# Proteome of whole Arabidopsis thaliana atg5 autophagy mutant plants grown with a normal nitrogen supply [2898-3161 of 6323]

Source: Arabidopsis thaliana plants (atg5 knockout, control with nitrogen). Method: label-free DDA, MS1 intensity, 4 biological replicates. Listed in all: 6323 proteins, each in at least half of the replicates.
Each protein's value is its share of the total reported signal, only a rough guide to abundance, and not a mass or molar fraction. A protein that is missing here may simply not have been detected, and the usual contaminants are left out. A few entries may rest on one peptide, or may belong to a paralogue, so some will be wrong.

PICLORAM RESISTANT30 (AT2G39210.1): 18 ppm; Flavonol 3-O-glucosyltransferase UGT71C1 (UGT71C1): 18 ppm; ATP-dependent 6-phosphofructokinase 1 (PFK1): 18 ppm; RAN GTPase-activating protein 1 (RANGAP1): 18 ppm; Gamma-soluble NSF attachment protein (GSNAP): 18 ppm; Beta-adaptin-like protein A (BETAA-AD): 18 ppm; U1 small nuclear ribonucleoprotein A (U1A): 18 ppm; Guanine nucleotide-binding protein subunit beta (GB1): 18 ppm; D-2-hydroxyglutarate dehydrogenase, mitochondrial (D2HGDH): 18 ppm; Elongation factor-like 1 (At3g22980): 18 ppm; L-gulonolactone oxidase 2 (GULLO2): 18 ppm; NADH-ubiquinone oxidoreductase chain 1 (ND1): 18 ppm; Putative clathrin assembly protein At2g01600 (At2g01600): 18 ppm; Neurochondrin family protein (At4g32050): 18 ppm; Uncharacterized protein At5g18230 (At5g18230): 18 ppm; PYK10-binding protein 2 (PBP2): 18 ppm; Protein ESSENTIAL FOR POTEXVIRUS ACCUMULATION 1 (EXA1): 18 ppm; Polyadenylate-binding protein RBP47A (RBP47A): 18 ppm; Prefoldin subunit 4 (PFD4): 18 ppm; Phosphoglycerate mutase-like protein 4 (At3g50520): 18 ppm; Dihomomethionine N-hydroxylase (CYP79F1): 18 ppm; Calcium-dependent lipid-binding protein (CLB): 18 ppm; NADPH--cytochrome P450 reductase 1 (ATR1): 18 ppm; Protein DEFECTIVE IN EXINE FORMATION 1 (DEX1): 18 ppm.
DNA gyrase subunit A, chloroplastic/mitochondrial (GYRA): 18 ppm; Lon domain-containing protein 1 (AT1G19740.1): 18 ppm; Succinate--CoA ligase [ADP-forming] subunit alpha-2, mitochondrial (At5g23250): 18 ppm; Alpha-galactosidase 3 (AGAL3): 18 ppm; Probable choline kinase 1 (CK1): 18 ppm; Uridylate kinase PUMPKIN, chloroplastic (PUMPKIN): 18 ppm; Probable galactinol--sucrose galactosyltransferase 2 (RFS2): 18 ppm; FT-interacting protein 4 (FTIP4): 18 ppm; Cyclic phosphodiesterase (At4g18930): 18 ppm; Isoaspartyl peptidase/L-asparaginase 1 (At5g08100): 18 ppm; Probable flavonol synthase 5 (FLS5): 18 ppm; Manganese-dependent ADP-ribose/CDP-alcohol diphosphatase (At4g24730): 18 ppm; Polyadenylate-binding protein RBP47B (RBP47B): 18 ppm; Dynamin-related protein 3B (DRP3B): 18 ppm; Iron-sulfur cluster assembly protein 1 (ISU1): 18 ppm; Early nodulin-like protein 13 (ENODL13): 18 ppm; Probable protein phosphatase 2C 59 (WIN2): 18 ppm; Elongation factor G-2, mitochondrial (MEFG2): 18 ppm; UDP-glycosyltransferase 73B5 (UGT73B5): 18 ppm; H/ACA ribonucleoprotein complex subunit 2-like protein (At5g08180): 18 ppm; acid phosphatase (At3g44620): 18 ppm; High mobility group B protein 3 (HMGB3): 18 ppm; AT3G05000.1: 18 ppm; CBS domain-containing protein CBSX2, chloroplastic (CBSX2): 18 ppm.
THO complex subunit 4D (ALY4): 17 ppm; ARM repeat superfamily protein (At3g15180): 17 ppm; Protein RETICULATA-RELATED 3, chloroplastic (RER3): 17 ppm; At1g21350 (At1g21350): 17 ppm; Peptide chain release factor APG3, chloroplastic (APG3): 17 ppm; Endochitinase At2g43620 (At2g43620): 17 ppm; TPLATE complex muniscin-like (At5g57460): 17 ppm; GDSL esterase/lipase At5g62930 (At5g62930): 17 ppm; Small ribosomal subunit protein mL103 (rPPR7) (At4g36680): 17 ppm; Uncharacterized protein (At1g33810): 17 ppm; Chaperone protein ClpB4, mitochondrial (CLPB4): 17 ppm; Uncharacterized protein At5g02740 (At5g02740): 17 ppm; Phenylalanine ammonia-lyase 2 (PAL2): 17 ppm; Calcineurin b subunit (Protein phosphatase 2b regulatory subunit)-like protein (At3g18430): 17 ppm; cytochrome P450, family 72, subfamily A, polypeptide 7 (AT3G14610.1): 17 ppm; CLIP-associated protein (CLASP): 17 ppm; Uncharacterized protein At5g04885 (At5g04885): 17 ppm; Elongation factor P (EF-P) family protein (At4g26310): 17 ppm; UDP-glucose 4-epimerase 4 (UGE4): 17 ppm; Prolyl 4-hydroxylase 5 (P4H5): 17 ppm; Molybdopterin synthase catalytic subunit (MOCS2): 17 ppm; Phenolic glucoside malonyltransferase 1 (PMAT1): 17 ppm; Protein STRICTOSIDINE SYNTHASE-LIKE 8 (SSL8): 17 ppm; tRNA (guanine(26)-N(2))-dimethyltransferase 1 (At5g15810): 17 ppm.
Protein Iojap, chloroplastic (IJ): 17 ppm; Flavin-containing monooxygenase FMO GS-OX5 (FMOGS-OX5): 17 ppm; Serine/threonine-protein kinase TOR (TOR): 17 ppm; Vegetative Storage Protein 3 (AT4G29260.1): 17 ppm; Protein transport protein Sec61 subunit beta (At5g60460): 17 ppm; Peptide deformylase 1A, chloroplastic/mitochondrial (PDF1A): 17 ppm; Protein CHAPERONE-LIKE PROTEIN OF POR1, chloroplastic (CPP1): 17 ppm; Probable chalcone--flavanone isomerase 3 (CHI3): 17 ppm; Xanthoxin dehydrogenase (ABA2): 17 ppm; 1-(5-phosphoribosyl)-5-[(5-phosphoribosylamino)methylideneamino] imidazole-4-carboxamide isomerase HISN3, chloroplastic (HISN3): 17 ppm; Monofunctional riboflavin biosynthesis protein RIBA 2, chloroplastic (RIBA2): 17 ppm; Isopentenyl-diphosphate delta-isomerase (At5g55610): 17 ppm; Probable splicing factor 3A subunit 1 (At1g14650): 17 ppm; (thale cress) hypothetical protein (At5g44730): 17 ppm; AT5G64420.1: 17 ppm; embryo defective 1067, 2' tRNA phosphotransferase (At2g45330): 17 ppm; Thylakoid lumenal 15.0 kDa protein 2, chloroplastic (At5g52970): 17 ppm; 3-hydroxyacyl-[acyl-carrier-protein] dehydratase (At2g22230): 17 ppm; Tetraspanin-20 (TOM2AH1): 17 ppm; tetratricopeptide repeat 1 (AT4G30480.2): 17 ppm; Histone acetyltransferase type B catalytic subunit (HAG2): 17 ppm; ABC transporter I family member 20 (ABCI20): 17 ppm; AT3G07090 protein (At3g07090): 17 ppm; Deoxyhypusine hydroxylase (At3g58180): 17 ppm.
Osmotin-like protein OSM34 (OSM34): 17 ppm; At1g50570 (At1g50570): 17 ppm; ABC transporter C family member 14 (ABCC14): 17 ppm; Thioredoxin M3, chloroplastic (GAT1): 17 ppm; Plant UBX domain-containing protein 8 (PUX8): 17 ppm; Mitochondrial import receptor subunit TOM9-2 (TOM9-2): 17 ppm; Electron transfer flavoprotein subunit beta, mitochondrial (ETFB): 17 ppm; Uncharacterized protein At2g42710 (At2g42710): 17 ppm; NADH dehydrogenase [ubiquinone] 1 beta subcomplex subunit 9 (CIB22): 17 ppm; Probable pre-mRNA-splicing factor ATP-dependent RNA helicase DEAH3 (At2g47250): 17 ppm; E3 ubiquitin-protein ligase UPL1 (UPL1): 17 ppm; Putative disease resistance protein At1g63350 (At1g63350): 17 ppm; Alpha/beta-Hydrolases superfamily protein (At2g18360): 17 ppm; Pumilio homolog 5 (APUM5): 17 ppm; Chlorophyllase-1 (CLH1): 17 ppm; MD-2-related lipid recognition domain-containing protein (At1g45015): 17 ppm; Ferredoxin C 2, chloroplastic (FDC2): 16 ppm; Probable carbohydrate esterase At4g34215 (At4g34215): 16 ppm; Pyridoxal 5'-phosphate synthase-like subunit PDX1.2 (PDX12): 16 ppm; Outer envelope pore protein 24B, chloroplastic (OEP24B): 16 ppm; Protein LURP-one-related 12 (At3g15810): 16 ppm; NAD(P)-binding Rossmann-fold superfamily protein (At1g76470): 16 ppm; Leucine-rich repeat receptor protein kinase HPCA1 (HPCA1): 16 ppm; ER membrane protein complex subunit 3 (At4g12590): 16 ppm.
Peroxidase 27 (PER27): 16 ppm; Pyruvate dehydrogenase E1 component subunit beta-2, chloroplastic (PDH-E1 BETA): 16 ppm; AP-1 complex subunit sigma-1 (AAP19-1): 16 ppm; Bifunctional fucokinase/GDP-fucose pyrophosphorylase (FKGP): 16 ppm; Membrane steroid-binding protein 2 (MSBP2): 16 ppm; Phosphomethylpyrimidine synthase, chloroplastic (THIC): 16 ppm; TPR repeat-containing thioredoxin TDX (TDX): 16 ppm; Probable protein phosphatase 2C 5 (At1g09160): 16 ppm; Polyketide cyclase/dehydrase and lipid transport superfamily protein (At1g02475): 16 ppm; Coronatine-insensitive protein 1 (COI1): 16 ppm; LysM domain-containing GPI-anchored protein 2 (LYM2): 16 ppm; Polynucleotide adenylyltransferase family protein (At1g22660): 16 ppm; PRA1 family protein B1 (PRA1B1): 16 ppm; ESCRT-related protein CHMP1B (CHMP1B): 16 ppm; Ras-related protein RABA2a (RABA2A): 16 ppm; Uncharacterized protein At2g39795, mitochondrial (At2g39795): 16 ppm; Probable carboxylesterase 2 (CXE2): 16 ppm; Photosystem I reaction center subunit IV A, chloroplastic (PSAE1): 16 ppm; E3 ubiquitin-protein ligase (At1g33490): 16 ppm; Alpha-N-acetylglucosaminidase (NAGLU): 16 ppm; Glycine-rich RNA-binding protein 5, mitochondrial (RBG5): 16 ppm; Acyl-coenzyme A oxidase 2, peroxisomal (ACX2): 16 ppm; Probable aquaporin PIP1-4 (PIP1.4): 16 ppm; Exocyst complex component SEC8 (SEC8): 16 ppm.
Translin family protein (At2g37020): 16 ppm; Sterol 14-demethylase (CYP51G1): 16 ppm; Octicosapeptide/Phox/Bem1p family protein (At5g09620): 16 ppm; Cytochrome P450 705A5 (CYP705A5): 16 ppm; Chloroplastic import inner membrane translocase subunit TIM22-2 (TIM22-2): 16 ppm; AT2G20930 protein (At2g20930): 16 ppm; UDP-glycosyltransferase 79B8 (UGT79B8): 16 ppm; ER lumen protein retaining receptor family protein (At4g38790): 16 ppm; tetratricopeptide repeat 4 (AT1G04530.1): 16 ppm; Secretory carrier-associated membrane protein 3 (SCAMP3): 16 ppm; Beta-galactosidase 4 (BGAL4): 16 ppm; Cytosolic sulfotransferase 8 (SOT8): 16 ppm; Palmitoyl-protein thioesterase 1 (At3g60340): 16 ppm; UPF0603 protein At1g54780, chloroplastic (At1g54780): 16 ppm; ISWI chromatin-remodeling complex ATPase CHR17 (CHR17): 16 ppm; Trafficking protein particle complex subunit (At5g02280): 16 ppm; Peroxisome biogenesis protein 7 (PEX7): 16 ppm; Octanoyltransferase LIP2, mitochondrial (LIP2): 16 ppm; Violaxanthin de-epoxidase, chloroplastic (VDE1): 16 ppm; AT1G72880 protein (At1g72880): 16 ppm; Oleoyl-acyl carrier protein thioesterase 2, chloroplastic (FATA2): 16 ppm; Vacuolar protein sorting-associated protein 20 homolog 1 (VPS20.1): 16 ppm; FAD synthase (At5g03430): 16 ppm; Phytochrome B (PHYB): 16 ppm.
UDP-glycosyltransferase 71D1 (UGT71D1): 16 ppm; Anamorsin homolog (At5g18400): 16 ppm; Blue copper protein (BCB): 16 ppm; NADH-ubiquinone oxidoreductase chain 5 (ND5): 16 ppm; tetratricopeptide repeat 3 (At1g04190): 16 ppm; Expressed protein (At1g58270): 16 ppm; Serine carboxypeptidase-like 34 (SCPL34): 16 ppm; 1-acyl-sn-glycerol-3-phosphate acyltransferase 2 (LPAT2): 15 ppm; Probable 3'(2'),5'-bisphosphate nucleotidase 3 (SAL3): 15 ppm; (thale cress) hypothetical protein (At4g14930): 15 ppm; DEAD-box ATP-dependent RNA helicase 22 (RH22): 15 ppm; Probable carboxylesterase 4, mitochondrial (CXE4): 15 ppm; Protein AIG2 A (AIG2A): 15 ppm; Adenine nucleotide alpha hydrolases-like superfamily protein (At5g14680): 15 ppm; Ribulose-phosphate 3-epimerase (At1g63290): 15 ppm; Monooxygenase 2 (MO2): 15 ppm; Nuclear transcription factor Y subunit C-9 (NFYC9): 15 ppm; Probable receptor-like protein kinase At4g39110 (At4g39110): 15 ppm; Protein C2-DOMAIN ABA-RELATED 10 (CAR10): 15 ppm; Jacalin-related lectin 20 (JAL20): 15 ppm; Arginase 1, mitochondrial (ARGAH1): 15 ppm; Fe(3+)-Zn(2+) purple acid phosphatase 12 (PAP12): 15 ppm; Nudix hydrolase 19, chloroplastic (NUDT19): 15 ppm; ABC transporter B family member 28 (ABCB28): 15 ppm.
E3 ubiquitin-protein ligase RING1-like (At3g19950): 15 ppm; HIKESHI-like, HIKESHI-LIKE PROTEIN1 (At1g66080): 15 ppm; Putative ribosomal large subunit pseudouridine synthase SVR1, chloroplastic (SVR1): 15 ppm; Transmembrane emp24 domain-containing protein p24beta3 (At3g22845): 15 ppm; At2g31490 (At2g31490): 15 ppm; ARM repeat superfamily protein (At5g06120): 15 ppm; Ras-related protein RABA2d (RABA2D): 15 ppm; Uncharacterized protein AT4g09520 (At4g09520): 15 ppm; Enoyl-CoA delta isomerase 3 (ECI3): 15 ppm; Beta-amylase 5 (BAM5): 15 ppm; Haloacid dehalogenase-like hydrolase domain-containing protein Sgpp (SGPP): 15 ppm; Uncharacterized protein At1g05320 (At1g05320): 15 ppm; Elongin-C (At5g59140): 15 ppm; Probable small nuclear ribonucleoprotein G (At2g23930): 15 ppm, seen in 2 of 4; Crooked neck protein, putative / cell cycle protein (At5g41770): 15 ppm; Expansin-A3 (EXPA3): 15 ppm; Probable calcium-binding protein CML50 (CML50): 15 ppm; (thale cress) hypothetical protein (At5g46620): 15 ppm; Ribosomal protein S5/Elongation factor G/III/V family protein (AT3G12915.1): 15 ppm; NifU-like protein 2, chloroplastic (NIFU2): 15 ppm; Early nodulin-like protein 19 (ENODL19): 15 ppm; CRS2-associated factor 1, chloroplastic (At2g20020): 15 ppm; DExH-box ATP-dependent RNA helicase DExH14 (BRR2C): 15 ppm; Pre-mRNA-splicing factor SPF27 homolog (MOS4): 15 ppm.
(thale cress) hypothetical protein (At1g13690): 15 ppm; AT5G66860.1: 15 ppm; Thioredoxin H4 (TRX4): 15 ppm; Uridine/cytidine kinase UKL1, chloroplastic (UKL1): 15 ppm; Cytosolic sulfotransferase 11 (SOT11): 15 ppm; Beta-fructofuranosidase, insoluble isoenzyme CWINV6 (CWINV6): 14 ppm; ARM repeat superfamily protein (At3g08960): 14 ppm; Uncharacterized protein (At4g32930): 14 ppm; Hypersensitive-induced response protein 1 (HIR1): 14 ppm; Septum site-determining protein minD homolog, chloroplastic (MIND1): 14 ppm; Phosphatidylinositol 4-kinase alpha 1 (PI4KA1): 14 ppm; Oil body-associated protein 1A (OBAP1A): 14 ppm; NAD(P)H-quinone oxidoreductase subunit J, chloroplastic (ndhJ): 14 ppm; Probable plastid-lipid-associated protein 1, chloroplastic (PAP1): 14 ppm; Non-canonical heme oxygenase HOZ, chloroplastic (HOZ): 14 ppm; AT2G03140.12: 14 ppm; Serine acetyltransferase 5 (SAT5): 14 ppm; Arabidopsis thaliana EH domain containing protein 2 (At1g21630): 14 ppm; Phosphoinositide phospholipase C 2 (PLC2): 14 ppm; Serine/threonine-protein kinase STY46 (STY46): 14 ppm; Probable histone-arginine methyltransferase 1.4 (PRMT14): 14 ppm; GlcCer-degrading enzyme (glucosylceramidase) 3 (AT4G10060.2): 14 ppm; Ubiquitin-conjugating enzyme family protein (At1g51730): 14 ppm; PfkB-like carbohydrate kinase family protein (At4g28706): 14 ppm.
Ubiquitin-conjugating enzyme E2 1 (UBC1): 14 ppm; Serine/arginine-rich splicing factor RSZ22 (RSZ22): 14 ppm; DNA-directed RNA polymerases II, IV and V subunit 11 (NRPB11): 14 ppm; Serine/threonine-protein phosphatase PP1 isozyme 3 (TOPP3): 14 ppm; Acireductone dioxygenase 4 (ARD4): 14 ppm; 15-cis-phytoene desaturase, chloroplastic/chromoplastic (PDS): 14 ppm; Reticulon-like protein B5 (RTNLB5): 14 ppm; Zinc finger ZPR1-type domain-containing protein (At5g22480): 14 ppm; Histidine-containing phosphotransfer protein 3 (AHP3): 14 ppm; (thale cress) hypothetical protein (At3g07640): 14 ppm; Cation/H(+) antiporter 17 (CHX17): 14 ppm; AT5G05480.1: 14 ppm; Geranylgeranyl transferase type-2 subunit beta 1 (RGTB1): 14 ppm; glucose-6-phosphate 1-epimerase (At3g01590): 14 ppm; (thale cress) hypothetical protein (At1g78150): 14 ppm; (thale cress) hypothetical protein (At3g58660): 14 ppm; DEAD-box ATP-dependent RNA helicase 12 (RH12): 14 ppm; Jacalin-related lectin 4 (JAL4): 14 ppm; Membrane magnesium transporter (At5g03345): 14 ppm; Glutathione S-transferase U24 (GSTU24): 14 ppm; Acyl-CoA N-acyltransferases (NAT) superfamily protein (At1g21770): 14 ppm; AP-4 complex subunit sigma (At2g19790): 14 ppm; Electron transfer flavoprotein subunit alpha, mitochondrial (ETFA): 14 ppm; Protein TIC 20-II, chloroplastic (TIC20-II): 14 ppm.